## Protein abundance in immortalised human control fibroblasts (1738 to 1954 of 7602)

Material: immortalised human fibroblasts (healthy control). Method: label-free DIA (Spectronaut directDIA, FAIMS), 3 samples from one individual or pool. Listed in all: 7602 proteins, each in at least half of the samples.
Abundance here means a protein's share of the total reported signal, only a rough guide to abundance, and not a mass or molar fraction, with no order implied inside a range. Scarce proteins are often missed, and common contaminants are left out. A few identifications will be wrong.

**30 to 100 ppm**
gene_name	protein_id	description
AASS	Q9UDR5	Alpha-aminoadipic semialdehyde synthase, mitochondrial
ABRACL	Q9P1F3	Costars family protein ABRACL
ACOX1	Q15067	Peroxisomal acyl-coenzyme A oxidase 1
AHCYL1	O43865	S-adenosylhomocysteine hydrolase-like protein 1
AHNAK2	Q8IVF2	Protein AHNAK2
ALDH1B1	P30837	Aldehyde dehydrogenase X, mitochondrial
ALDH6A1	Q02252	Methylmalonate-semialdehyde/malonate-semialdehyde dehydrogenase [acylating], mitochondrial
ALG5	Q9Y673	Dolichyl-phosphate beta-glucosyltransferase
ANO6	Q4KMQ2	Anoctamin-6
AP3B1	O00203	AP-3 complex subunit beta-1
APOBEC3B	Q9UH17	DNA dC->dU-editing enzyme APOBEC-3B
APOO	Q9BUR5	MICOS complex subunit MIC26
ARF5	P84085	ADP-ribosylation factor 5
ARGLU1	Q9NWB6	Arginine and glutamate-rich protein 1
ARID1A	O14497	AT-rich interactive domain-containing protein 1A
ATP6V1H	Q9UI12	V-type proton ATPase subunit H
AURKB	Q96GD4	Aurora kinase B
BAG6	P46379	Large proline-rich protein BAG6
CACNA2D1	P54289	Voltage-dependent calcium channel subunit alpha-2/delta-1
CAMK2D	Q13557	Calcium/calmodulin-dependent protein kinase type II subunit delta
CAST	P20810	Calpastatin
CCDC124	Q96CT7	Coiled-coil domain-containing protein 124
CDC40	O60508	Pre-mRNA-processing factor 17
CDH2	P19022	Cadherin-2
CDV3	Q9UKY7	Protein CDV3 homolog
CHRAC1	Q9NRG0	Chromatin accessibility complex protein 1
CLPTM1	O96005	Putative lipid scramblase CLPTM1
CMPK1	P30085	UMP-CMP kinase
COL5A2	P05997	Collagen alpha-2(V) chain
COPS2	P61201	COP9 signalosome complex subunit 2
COPS8	Q99627	COP9 signalosome complex subunit 8
COX7A2L	O14548	Cytochrome c oxidase subunit 7A2-like, mitochondrial
CPD	O75976	Carboxypeptidase D
CPSF2	Q9P2I0	Cleavage and polyadenylation specificity factor subunit 2
CPSF3	Q9UKF6	Cleavage and polyadenylation specificity factor subunit 3
CSTF2	P33240	Cleavage stimulation factor subunit 2
CTBP1	Q13363	C-terminal-binding protein 1
CTSA	P10619	Lysosomal protective protein
CWC22	Q9HCG8	Pre-mRNA-splicing factor CWC22 homolog
DDT	P30046	D-dopachrome decarboxylase
DDX19A	Q9NUU7	ATP-dependent RNA helicase DDX19A
DHRS7	Q9Y394	Dehydrogenase/reductase SDR family member 7
DHX16	O60231	Pre-mRNA-splicing factor ATP-dependent RNA helicase DHX16
DIABLO	Q9NR28	Diablo IAP-binding mitochondrial protein
DLG1	Q12959	Disks large homolog 1
DNAJB12	Q9NXW2	DnaJ homolog subfamily B member 12
DNAJB4	Q9UDY4	DnaJ homolog subfamily B member 4
DNAJC9	Q8WXX5	DnaJ homolog subfamily C member 9
DNASE2	O00115	Deoxyribonuclease-2-alpha
DNM1L	O00429	Dynamin-1-like protein
DOCK7	Q96N67	Dedicator of cytokinesis protein 7
DYNLL2	Q96FJ2	Dynein light chain 2, cytoplasmic
EIF1AY	O14602	Eukaryotic translation initiation factor 1A, Y-chromosomal
ELOC	Q15369	Elongin-C
ELOVL5	Q9NYP7	Very long chain fatty acid elongase 5
FAF1	Q9UNN5	FAS-associated factor 1
FAM50A	Q14320	Protein FAM50A
FAP	Q12884	Prolyl endopeptidase FAP
FDXR	P22570	NADPH:adrenodoxin oxidoreductase, mitochondrial
FIP1L1	Q6UN15	Pre-mRNA 3'-end-processing factor FIP1
GATAD2A	Q86YP4	Transcriptional repressor p66-alpha
GCDH	Q92947	Glutaryl-CoA dehydrogenase, mitochondrial
GGCX	P38435	Vitamin K-dependent gamma-carboxylase
GHITM	Q9H3K2	Growth hormone-inducible transmembrane protein
GLYR1	Q49A26	Cytokine-like nuclear factor N-PAC
GNL2	Q13823	Nucleolar GTP-binding protein 2
GRB2	P62993	Growth factor receptor-bound protein 2
GTF3C4	Q9UKN8	General transcription factor 3C polypeptide 4
HELLS	Q9NRZ9	Lymphoid-specific helicase
HGS	O14964	Hepatocyte growth factor-regulated tyrosine kinase substrate
HIBCH	Q6NVY1	3-hydroxyisobutyryl-CoA hydrolase, mitochondrial
HINT1	P49773	Adenosine 5'-monophosphoramidase HINT1
HIP1	O00291	Huntingtin-interacting protein 1
IFIT1	P09914	Antiviral innate immune response effector IFIT1
IFIT3	O14879	Interferon-induced protein with tetratricopeptide repeats 3
ILVBL	A1L0T0	2-hydroxyacyl-CoA lyase 2
IPO9	Q96P70	Importin-9
IVD	P26440	Isovaleryl-CoA dehydrogenase, mitochondrial
KDSR	Q06136	3-ketodihydrosphingosine reductase
KIF22	Q14807	Kinesin-like protein KIF22
KRAS	P01116	GTPase KRas
LAMTOR3	Q9UHA4	Ragulator complex protein LAMTOR3
LAS1L	Q9Y4W2	Ribosomal biogenesis protein LAS1L
LIN7A	O14910	Protein lin-7 homolog A
LPCAT2	Q7L5N7	Lysophosphatidylcholine acyltransferase 2
LSG1	Q9H089	Large subunit GTPase 1 homolog
LUZP1	Q86V48	Leucine zipper protein 1
MACF1	Q9UPN3	Microtubule-actin cross-linking factor 1, isoforms 1/2/3/4/5
MAN2B1	O00754	Lysosomal alpha-mannosidase
MAP1LC3B2/MAP1LC3B	A6NCE7	Microtubule-associated protein 1 light chain 3 beta 2
MAT2B	Q9NZL9	Methionine adenosyltransferase 2 subunit beta
MED24	O75448	Mediator of RNA polymerase II transcription subunit 24
MEST	Q5EB52	Mesoderm-specific transcript homolog protein
MICOS13	Q5XKP0	MICOS complex subunit MIC13
MINPP1	Q9UNW1	Multiple inositol polyphosphate phosphatase 1
MORC3	Q14149	MORC family CW-type zinc finger protein 3
MOXD1	Q6UVY6	DBH-like monooxygenase protein 1
MRPL1	Q9BYD6	Large ribosomal subunit protein uL1m
MRPL11	Q9Y3B7	Large ribosomal subunit protein uL11m
MRPL27	Q9P0M9	Large ribosomal subunit protein bL27m
MRPL43	Q8N983	Large ribosomal subunit protein mL43
MRPL53	Q96EL3	Large ribosomal subunit protein mL53
MRPS21	P82921	Small ribosomal subunit protein bS21m
MRPS31	Q92665	Small ribosomal subunit protein mS31
MRPS5	P82675	Small ribosomal subunit protein uS5m
MTX2	O75431	Metaxin-2
NCAPD2	Q15021	Condensin complex subunit 1
NCAPH	Q15003	Condensin complex subunit 2
NDUFAF4	Q9P032	NADH dehydrogenase [ubiquinone] 1 alpha subcomplex assembly factor 4
NDUFB5	O43674	NADH dehydrogenase [ubiquinone] 1 beta subcomplex subunit 5, mitochondrial
NDUFS4	O43181	NADH dehydrogenase [ubiquinone] iron-sulfur protein 4, mitochondrial
NDUFV2	P19404	NADH dehydrogenase [ubiquinone] flavoprotein 2, mitochondrial
NGDN	Q8NEJ9	Neuroguidin
NLN	Q9BYT8	Neurolysin, mitochondrial
NMT1	P30419	Glycylpeptide N-tetradecanoyltransferase 1
NOC4L	Q9BVI4	Nucleolar complex protein 4 homolog
NOL6	Q9H6R4	Nucleolar protein 6
NOP14	P78316	Nucleolar protein 14
NOP53	Q9NZM5	Ribosome biogenesis protein NOP53
NRM	Q8IXM6	Nurim
NRP1	O14786	Neuropilin-1
NSFL1C	Q9UNZ2	NSFL1 cofactor p47
NUP35	Q8NFH5	Nucleoporin NUP35
OTUB1	Q96FW1	Ubiquitin thioesterase OTUB1
P3H4	Q92791	Endoplasmic reticulum protein SC65
PAF1	Q8N7H5	RNA polymerase II-associated factor 1 homolog
PAFAH1B3	Q15102	Platelet-activating factor acetylhydrolase IB subunit alpha1
PAK2	Q13177	Serine/threonine-protein kinase PAK 2
PDCD6	O75340	Programmed cell death protein 6
PDP1	Q9P0J1	[Pyruvate dehydrogenase [acetyl-transferring]]-phosphatase 1, mitochondrial
PDS5B	Q9NTI5	Sister chromatid cohesion protein PDS5 homolog B
PFAS	O15067	Phosphoribosylformylglycinamidine synthase
PGM3	O95394	Phosphoacetylglucosamine mutase
PIGT	Q969N2	GPI-anchor transamidase component PIGT
PNO1	Q9NRX1	RNA-binding protein PNO1
PNP	P00491	Purine nucleoside phosphorylase
POLDIP3	Q9BY77	Polymerase delta-interacting protein 3
POLE3	Q9NRF9	DNA polymerase epsilon subunit 3
POLR1E	Q9GZS1	DNA-directed RNA polymerase I subunit RPA49
POLR2L	P62875	DNA-directed RNA polymerases I, II, and III subunit RPABC5
PPFIBP1	Q86W92	Liprin-beta-1
PPM1G	O15355	Protein phosphatase 1G
PPT1	P50897	Palmitoyl-protein thioesterase 1
PRC1	O43663	Protein regulator of cytokinesis 1
PREB	Q9HCU5	Guanine nucleotide-exchange factor SEC12
PRKCA	P17252	Protein kinase C alpha type
PTAR1	Q7Z6K3	Protein prenyltransferase alpha subunit repeat-containing protein 1
PTGS1	P23219	Prostaglandin G/H synthase 1
PTPN14	Q15678	Tyrosine-protein phosphatase non-receptor type 14
PXDN	Q92626	Peroxidasin homolog
PYCR1	P32322	Pyrroline-5-carboxylate reductase 1, mitochondrial
PYCR2	Q96C36	Pyrroline-5-carboxylate reductase 2
PYGB	P11216	Glycogen phosphorylase, brain form
PYGL	P06737	Glycogen phosphorylase, liver form
RAB5A	P20339	Ras-related protein Rab-5A
RBBP5	Q15291	Retinoblastoma-binding protein 5
RBM28	Q9NW13	RNA-binding protein 28
RIF1	Q5UIP0	Telomere-associated protein RIF1
RMDN1	Q96DB5	Regulator of microtubule dynamics protein 1
RMDN3	Q96TC7	Regulator of microtubule dynamics protein 3
RPS23	P62266	Small ribosomal subunit protein uS12
RPS24	P62847	Small ribosomal subunit protein eS24
RPS26	P62854	Small ribosomal subunit protein eS26
S100A13	Q99584	Protein S100-A13
SART3	Q15020	Spliceosome associated factor 3, U4/U6 recycling protein
SCCPDH	Q8NBX0	Saccharopine dehydrogenase-like oxidoreductase
SCPEP1	Q9HB40	Retinoid-inducible serine carboxypeptidase
SCRIB	Q14160	Protein scribble homolog
SEC24D	O94855	Protein transport protein Sec24D
SERPINB8	P50452	Serpin B8
SH3GL1	Q99961	Endophilin-A2
SLC12A4	Q9UP95	Solute carrier family 12 member 4
SLC1A4	P43007	Neutral amino acid transporter A
SLC39A14	Q15043	Metal cation symporter ZIP14
SMARCD3	Q6STE5	SWI/SNF-related matrix-associated actin-dependent regulator of chromatin subfamily D member 3
SMCHD1	A6NHR9	Structural maintenance of chromosomes flexible hinge domain-containing protein 1
SMNDC1	O75940	Survival of motor neuron-related-splicing factor 30
SMTN	P53814	Smoothelin
SNX9	Q9Y5X1	Sorting nexin-9
SQSTM1	Q13501	Sequestosome-1
SRP54	P61011	Signal recognition particle subunit SRP54
STX5	Q13190	Syntaxin-5
STXBP1	P61764	Syntaxin-binding protein 1
STXBP3	O00186	Syntaxin-binding protein 3
SUGP2	Q8IX01	SURP and G-patch domain-containing protein 2
SUPT6H	Q7KZ85	Transcription elongation factor SPT6
TACO1	Q9BSH4	Translational activator of cytochrome c oxidase 1
TAP1	Q03518	Antigen peptide transporter 1
TCEA1	P23193	Transcription elongation factor A protein 1
TGFB1I1	O43294	Transforming growth factor beta-1-induced transcript 1 protein
TGOLN2	O43493	Trans-Golgi network integral membrane protein 2
THOC1	Q96FV9	THO complex subunit 1
TM9SF1	O15321	Transmembrane 9 superfamily member 1
TMTC3	Q6ZXV5	Protein O-mannosyl-transferase TMTC3
TOMM34	Q15785	Mitochondrial import receptor subunit TOM34
TOMM5	Q8N4H5	Mitochondrial import receptor subunit TOM5 homolog
TOR1A	O14656	Torsin-1A
TPD52L2	O43399	Tumor protein D54
TRIM56	Q9BRZ2	E3 ubiquitin-protein ligase TRIM56
TRIP13	Q15645	Pachytene checkpoint protein 2 homolog
TSPAN3	O60637	Tetraspanin-3
TWF2	Q6IBS0	Twinfilin-2
UBE2K	P61086	Ubiquitin-conjugating enzyme E2 K
UBXN4	Q92575	UBX domain-containing protein 4
UCK2	Q9BZX2	Uridine-cytidine kinase 2
UFM1	P61960	Ubiquitin-fold modifier 1
URB2	Q14146	Unhealthy ribosome biogenesis protein 2 homolog
UTP6	Q9NYH9	U3 small nucleolar RNA-associated protein 6 homolog
VAMP3	Q15836	Vesicle-associated membrane protein 3
WARS1	P23381	Tryptophan--tRNA ligase, cytoplasmic
WASHC2A	Q641Q2	WASH complex subunit 2A
WDFY1	Q8IWB7	WD repeat and FYVE domain-containing protein 1
WDR46	O15213	WD repeat-containing protein 46
WDR76	Q9H967	WD repeat-containing protein 76
YARS2	Q9Y2Z4	Tyrosine--tRNA ligase, mitochondrial
ZC3H14	Q6PJT7	Zinc finger CCCH domain-containing protein 14
ZNF638	Q14966	Zinc finger protein 638